## Signal-induced proliferation-associated protein 1 (Sipa1) in Mus musculus

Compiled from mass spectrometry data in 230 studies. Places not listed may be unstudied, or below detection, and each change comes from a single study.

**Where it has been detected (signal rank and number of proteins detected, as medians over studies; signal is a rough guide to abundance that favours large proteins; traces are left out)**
- kidney glomerulus — #530 of 8800 (1 study)
- B cells — #520 of 6000 (3 studies, 470 to 1100)
- spleen B cells — #610 of 5900 (2 studies, 600 to 620)
- liver endothelial cells — #540 of 4100 (1 study)
- bone marrow neutrophils — #680 of 4000 (3 studies, 650 to 910)
- activated B cells — #1000 of 7800 (2 studies, 810 to 1300)
- bEnd.3 cells — #1100 of 5300 (2 studies, 1000 to 1300)
- activated splenocytes — #1100 of 5000 (1 study)
- glomeruli — #1700 of 9700 (1 study)
- activated CD4+ T cells — #1200 of 4600 (2 studies, 1100 to 1300)
- glomerular endothelial cells — #1100 of 4000 (1 study)
- liver sinusoidal endothelial cells — #1500 of 6500 (1 study)
- Th2 cells — #1500 of 7200 (2 studies, 1300 to 1800)
- femur — #1500 of 6200 (1 study)
- marginal zone B cells — #1400 of 4900 (1 study)
- splenic marginal zone B cells — #1400 of 4900 (1 study)
- peritoneal mast cells — #1400 of 4700 (1 study)
- lung neutrophils — #1300 of 4000 (2 studies, 1000 to 1600)
- MutuDC cells — #1700 of 6400 (1 study)
- glomerulus — #1600 of 6200 (4 studies, 1100 to 2000)
- mast cells — #1700 of 6600 (1 study)
- cytotoxic T cells — #1700 of 6600 (5 studies, 1500 to 2200)
- BMA3.1A7 cells — #1600 of 5500 (1 study)
- spleen — #1800 of 6600 (11 studies, middle half 1700 to 2200)
- naive CD4+ T cells — #1400 of 3800 (3 studies, 600 to 2000)
- preosteoclasts — #1700 of 5600 (1 study)
- natural killer cells — #1500 of 4600 (2 studies, 1400 to 1700)
- dorsal root ganglion macrophages — #1000 of 1900 (1 study)
- pelvis — #1800 of 6100 (1 study)
- leukemia stem cells — #1800 of 6100 (2 studies, 1100 to 2600)
- microglia — #1900 of 6300 (7 studies, 1100 to 3900)
- synovial fluid cells — #1300 of 3100 (1 study)
- spinal cord macrophages — #2200 of 8400 (1 study)
- T cells — #1900 of 6100 (3 studies, 1300 to 3000)
- Th17 cells — #1900 of 6000 (1 study)
- AML cells — #1900 of 5600 (1 study)
- T-cell blasts — #1600 of 4100 (1 study)
- bone marrow pro/pre-B cells — #1600 of 4200 (1 study)
- N9 microglia — #2100 of 6300 (1 study)
- CD8+ T cells — #2100 of 6600 (13 studies, middle half 1700 to 2400)
- lymph node T cells — #2200 of 7000 (1 study)
- blood progenitor cells — #2400 of 8300 (1 study)
- pre-B cells — #1500 of 3100 (1 study)
- bone marrow-derived macrophages — #2100 of 6200 (7 studies, 1500 to 2800)
- forearm bone — #2100 of 6400 (1 study)
- induced regulatory T cells — #1600 of 3800 (1 study)
- mesangial cells — #1600 of 3500 (1 study)
- CD4+ T cells — #2400 of 7100 (7 studies, 1100 to 2500)
- splenic CD4+ T cells — #1200 of 1700 (1 study)
- MIN6 cells — #2600 of 8300 (1 study)
- lung — #2300 of 6300 (13 studies, middle half 1600 to 3100)
- hepatoma cells — #2600 of 8600 (1 study)
- peritoneal exudate cells — #2000 of 4700 (1 study)
- immortalized bone marrow-derived macrophages — #2000 of 4800 (4 studies, 1600 to 3200)
- reticulocytes — #1300 of 2000 (1 study)
- mIMCD-3 cells — #2100 of 5100 (2 studies, 2000 to 2200)
- bone marrow monocytes — #2000 of 4100 (1 study)
- spleen T cells — #1800 of 3300 (1 study)
- bone marrow — #2500 of 6200 (3 studies, 1700 to 2500)
- bone marrow inflammatory monocytes — #2600 of 6700 (1 study)
- alveolar macrophages — #2000 of 4000 (1 study)
- naive CD8+ T cells — #2200 of 4700 (2 studies, 1900 to 2500)
- Hoxb8-derived neutrophils — #2000 of 3900 (1 study)
- calvaria — #2100 of 4600 (1 study)
- γδT17 cells — #2500 of 6100 (1 study)
- fibroblasts — #2900 of 7900 (1 study)
- osteoclasts — #1900 of 3400 (1 study)
- blood myeloid cells — #2600 of 6000 (1 study)
- RAW264.7 cells (Mus musculus with Streptococcus suis) — #1800 of 2800 (1 study)
- J774A.1 cells — #2600 of 5900 (1 study)
- thymus — #3100 of 7900 (2 studies, 2800 to 3300)
- IMG microglial cells — #3100 of 7700 (2 studies, 3000 to 3100)
- Ba/F3 cells — #2600 of 5300 (2 studies, 2300 to 2800)
- oocytes — #2200 of 3800 (2 studies, 1800 to 2500)
- blood basophils — #2200 of 3700 (1 study)
- MEF cells — #2600 of 5100 (1 study)
- cortical astrocytes — #2900 of 6500 (1 study)
- Hoxb8-derived macrophages — #2600 of 5100 (2 studies, 2300 to 2900)
- immortalized macrophages — #2200 of 3400 (2 studies, 1000 to 3300)
- mammary xenograft tumor (Homo sapiens with Mus musculus) — #3300 of 8100 (1 study)
- visceral adipose tissue — #3500 of 8700 (1 study)
- lung fibroblasts — #3200 of 7100 (1 study)
- forebrain — #3300 of 7600 (1 study)
- cultured microglia — #3200 of 7000 (1 study)
- lineage-negative bone marrow cells — #2400 of 4000 (1 study)
- mini-oocytes — #2900 of 6000 (1 study)
- epididymal white adipose tissue — #3200 of 6700 (2 studies, 2200 to 4200)
- ovary — #3400 of 7900 (1 study)
- subcutaneous adipose tissue — #3100 of 6200 (2 studies, 2500 to 3600)
- skeletal muscle — #2400 of 3700 (1 study)
- peritoneal macrophages — #3300 of 6800 (1 study)
- RAW264.7 cells — #2900 of 5300 (3 studies, 2800 to 3000)
- small intestine — #3100 of 6000 (2 studies, 1500 to 4800)
- heart — #3200 of 6000 (5 studies, 2000 to 4200)
- splenic red pulp macrophages — #3400 of 6400 (1 study)
- gonadal adipose tissue — #3400 of 6400 (1 study)
- ML-1 cells — #3600 of 7000 (1 study)
- embryo head — #3700 of 7400 (1 study)
- embryonic fibroblasts — #3500 of 6400 (11 studies, middle half 2700 to 4000)
- lung adenocarcinoma cells — #3200 of 5500 (1 study)
- spermatogonia — #3700 of 7300 (1 study)
- diaphragm — #3400 of 6100 (1 study)
- subcutaneous white adipose tissue — #3700 of 7100 (2 studies, 3300 to 4100)
- BV-2 cells — #3800 of 7100 (2 studies, 3200 to 4300)
- NIH-3T3 cells — #3700 of 6800 (3 studies, 3400 to 4000)
- brain endothelial cells — #3300 of 5500 (3 studies, 1800 to 3800)
- gonadal white adipocytes — #4000 of 7600 (1 study)
- liver — #3800 of 6600 (19 studies, middle half 3100 to 4300)
- cardiomyocytes — #3500 of 5500 (1 study)
- prefrontal cortex — #3900 of 6400 (1 study)
- sciatic nerve — #4100 of 7000 (3 studies, 3400 to 4200)
- adipose tissue — #3900 of 6500 (1 study)
- brown adipose tissue — #3900 of 6100 (3 studies, 2000 to 3900)
- anterior presomitic mesoderm — #4400 of 7800 (1 study)
- C2C12 cells — #4200 of 7200 (1 study)
- Hepa 1-6 cells — #4400 of 7800 (1 study)
- B16-F10 cells — #4300 of 7400 (1 study)
- hematopoietic progenitor cells — #4100 of 6600 (1 study)
- kidney — #4400 of 7500 (4 studies, 2900 to 6200)
- large intestine — #4300 of 7300 (1 study)
- LLC cells — #3700 of 5500 (1 study)
- cardiac outflow tract — #4000 of 6200 (1 study)
- brain — #4400 of 7400 (3 studies, 2100 to 5800)
- NSC-34 cells — #4100 of 6300 (1 study)
- thoracic aorta — #4700 of 7900 (1 study)
- stomach — #4400 of 7100 (1 study)
- E0771 cells — #4100 of 6000 (1 study)
- somites — #4700 of 7800 (1 study)
- colon — #5100 of 8800 (1 study)
- striatum — #5300 of 8800 (1 study)
- podocytes — #4900 of 7400 (1 study)

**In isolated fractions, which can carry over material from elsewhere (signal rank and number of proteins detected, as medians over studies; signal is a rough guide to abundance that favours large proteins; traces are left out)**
- T-cell blasts, T-cell immunological synaptosomes — #510 of 3300 (1 study)
- bone marrow neutrophils, neutrophil extracellular traps — #1000 of 4600 (1 study)
- bone marrow neutrophils, neutrophil extracellular traps (Mus musculus with SFTS virus) — #1300 of 4200 (1 study)
- brain microvessels, microvascular fragments — #1900 of 9100 (1 study)
- C2C12 cells, nucleus — #1600 of 5800 (1 study)
- bone marrow, cytoplasm — #1900 of 7300 (1 study)

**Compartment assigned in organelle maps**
- plasma membrane (UniProt gives nucleus and cytoplasm) — liver

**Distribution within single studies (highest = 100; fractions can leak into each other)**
- glomerular endothelial cells 100, mesangial cells 56, podocytes 7
- microglia 100, cultured microglia 82, BV-2 cells 37
- small intestine 100, lung 80, bone marrow 63, spleen 59, down to stomach 28
- paw skin 100, sciatic nerve 34, dorsal root ganglion 15, dorsal spinal cord 8

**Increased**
- leukemia with heterozygous mutant IL7R vs control pro/pre-B cells [sorted CD45-intermediate B220-intermediate IgM-negative pro- and pre-B cell precursors from bone marrow of mice]: 1.7× (n=3)
- treated vs untreated [distal colon of mice]: 1.8× (n=8)
- day 4 neutrophils vs day 0 progenitors, control cells [neutrophils differentiated from mouse Hoxb8 cells for 4 days vs mouse Hoxb8 cell-derived progenitors, before differentiation]: 3.9× (n=3)
- liver-specific Uox knockout vs control [kidney of mice with hepatocyte-specific Uox deletion and control mice]: 1.5× (n=6)
- hepatocyte-specific HyD-LIR-Venus expression (Alb-Cre) vs HyD-LIR flox/flox control without Cre [livers of 5-week-old HyD-LIR flox/flox mice]: 2×
- C26 tumour-bearing cachexia vs PBS control, both vehicle-treated [liver of adult male CD2F1 mice]: 3.1× (n=4)
- imiquimod with vehicle gel vs vehicle gel only [back skin of adult mice]: 1.6× (n=6)

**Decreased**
- LPS + IL-4 stimulation vs naive [primary B cells from mouse lymph nodes, activated in culture]: 3× (n=3)
- activated vs naive [primary B cells from mouse lymph nodes]: 2× (n=3)
- LPS and IL-4 (24 h) vs naive [CD19+ B cells sorted from lymph nodes of adult C57BL/6 mice]: 1.9× (n=3)
- TLR9 ligand added vs none, in wild-type B cells stimulated with anti-IgM and anti-CD40 [splenic CD23+ B cells from mice, purified and stimulated in vitro]: 1.6× (n=4)
- TLR9 ligand added vs none, in Rock1 knockout B cells stimulated with anti-IgM and anti-CD40 [splenic CD23+ B cells from mice, purified and stimulated in vitro]: 1.3× (n=4)
- anti-CD40 + IL-4 (40 h) vs naive [B cells purified from lymph nodes of adult C57BL/6 mice]: 2.3× (n=3)
- anti-IgM (40 h) vs naive [B cells purified from lymph nodes of adult C57BL/6 mice]: 2.5× (n=3)
- anti-IgM + anti-CD40 (40 h) vs naive [B cells purified from lymph nodes of adult C57BL/6 mice]: 3.5× (n=3)
- anti-IgM + anti-CD40 + IL-4 (40 h) vs naive [B cells purified from lymph nodes of adult C57BL/6 mice]: 4.3× (n=3)
- anti-IgM + IL-4 (40 h) vs naive [B cells purified from lymph nodes of adult C57BL/6 mice]: 3.3× (n=3)
- 4 weeks vs 1 week of age [brain of C57BL/6J mice]: 1.9× (n=9)
- CD3/CD28 activation for 24 h vs non-stimulated, empty vector [primary CD4+ T cells from mice transduced with an empty vector]: 1.8× (n=4)
- CD3/CD28 activation for 48 h vs non-stimulated, empty vector [primary CD4+ T cells from mice transduced with an empty vector]: 1.9× (n=4)
- CD3/CD28 stimulation for 48 h vs not stimulated, Foxk1 knockout [CD8+ T cells from wild-type mice]: 1.6× (n=4)
- oxaliplatin (25 uM, 48 h) vs vehicle [cultured dorsal root ganglion explants of adult wild-type mice]: 1.6× (n=4)
- 4 weeks vs 1 week of age [kidney of C57BL/6J mice]: 2.2× (n=10)
- low arginine vs normal arginine medium, both with DMSO [mouse MBEC4 brain microvascular endothelial cells]: 1.6× (n=3)
- low arginine vs normal arginine medium, both with GCN2iB [mouse MBEC4 brain microvascular endothelial cells]: 1.8× (n=3)
- tirapazamine-resistant subline (kept in 5 µM tirapazamine) vs parental line [mouse MH22a hepatoma cells]: 1.3× (n=3)
- 24 h 2D culture of primary hepatocytes vs whole liver [primary hepatocytes isolated from liver of adult male C57BL/6NTac mice and 2D-cultured vs liver of adult male C57BL/6NTac mice]: quantified only in Liver (n=8)

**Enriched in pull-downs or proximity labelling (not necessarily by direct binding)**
- BirA*-ILK proximity labelling vs BirA* control [streptavidin pull-downs of biotinylated proteins from mouse im-PSC-C2 pancreatic fibroblasts]: 3.5× (n=3)
- BirA*-LPP proximity labelling vs BirA* alone [streptavidin pull-downs of biotinylated proteins from mouse im-PSC-C2 pancreatic fibroblasts]: 2× (n=3)
- BirA*-PINCH proximity labelling vs BirA* control [streptavidin pull-downs of biotinylated proteins from mouse im-PSC-C2 pancreatic fibroblasts]: 3× (n=3)
- BirA*-palladin proximity labelling vs BirA* control [streptavidin pull-downs of biotinylated proteins from mouse im-PSC-C2 pancreatic fibroblasts]: 2.6× (n=3); this study has 2 more such comparisons
- biotin added vs no biotin, after yeast cell uptake [streptavidin pull-downs from mouse MuTuDC dendritic cells expressing TurboID-IRAP]: quantified only in with biotin (n=4)

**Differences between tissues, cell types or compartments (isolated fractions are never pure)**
- lung vs liver, ZT7 [Mus musculus nuclear extract]: 4.7× higher (n=3)
- lung vs liver, ZT10 [Mus musculus nuclear extract]: 3.8× higher (n=3)
- mesangial cells vs endothelial cells [Mus musculus]: 1.8× lower (n=5)
- nucleus vs whole cell input [mouse neural stem cells]: 2.1× higher (n=4)
- podocytes vs endothelial cells [Mus musculus]: 12× lower (n=5)
- TIS vs parental cell lysate [Mus musculus T-cell blasts]: 8.7× higher (n=3)
- exosomes vs parental cell lysate [Mus musculus T-cell blasts]: 2.8× higher (n=3)
- TIS vs parental cell lysate [Mus musculus T-cell blasts]: 6.5× higher (n=3)
- exosomes vs parental cell lysate [Mus musculus T-cell blasts]: 2.2× lower (n=3)
- thymus vs spleen [Mus musculus]: 2.2× lower (n=3)

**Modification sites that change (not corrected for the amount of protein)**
- S53 phosphorylation (P46062): ruxolitinib and EPO vs EPO alone, wild-type JAK2 [mouse Ba/F3 pro-B cells expressing JAK2]: 2.9× lower (n=4)
- S53 phosphorylation (P46062): day 3 vs day 1 after plating, Erk1 R84H [mouse NIH3T3 cell clones stably expressing human Erk1]: 4.5× lower (n=3)
- S53 phosphorylation (P46062): BVD-523 vs no inhibitor, Erk1 R84S, day 3 [mouse NIH3T3 cell clones stably expressing human Erk1]: 11× lower (n=3)
- S65 phosphorylation (P46062): 32 °C vs 37 °C, both in 350 mOsm/l medium [quiescent primary lung fibroblasts from mice, grown to confluence in culture]: 1.4× higher (n=2)
- S65 phosphorylation (P46062): day 3 vs day 1 after plating, Erk1 R84H [mouse NIH3T3 cell clones stably expressing human Erk1]: 5.1× lower (n=3)
- S65 phosphorylation (P46062): Fgfr2 lacking exon 18 overexpression vs GFP [mouse NMuMG mammary epithelial cells stably expressing the indicated construct]: 1.6× lower (n=4)
- S72 phosphorylation (P46062): insulin stimulation vs no insulin, both untreated [3T3-L1 adipocytes differentiated in culture from fibroblasts]: 4.7× higher (n=4)
- S72 phosphorylation (P46062): ruxolitinib and EPO vs EPO alone, wild-type JAK2 [mouse Ba/F3 pro-B cells expressing JAK2]: 2.4× lower (n=4)
- S72 phosphorylation (P46062): HBSS starvation (1 h) vs fed DMEM, in ULK1-re-expressing cells [ULK1/ULK2 double knockout mouse embryonic fibroblasts]: 3.1× lower (n=5)
- S72 phosphorylation (P46062): pilocarpine-induced status epilepticus vs mock treatment, both 4 h after, diazepam given to both [hippocampus of adult male C57BL/6N mice]: 1.5× higher (n=4)
- S72 phosphorylation (P46062): pilocarpine-induced status epilepticus vs mock treatment, both 24 h after, diazepam given to both [hippocampus of adult male C57BL/6N mice]: 1.9× higher (n=4)
- T62 phosphorylation (P46062): ruxolitinib and EPO vs EPO alone, wild-type JAK2 [mouse Ba/F3 pro-B cells expressing JAK2]: 2.5× higher (n=4)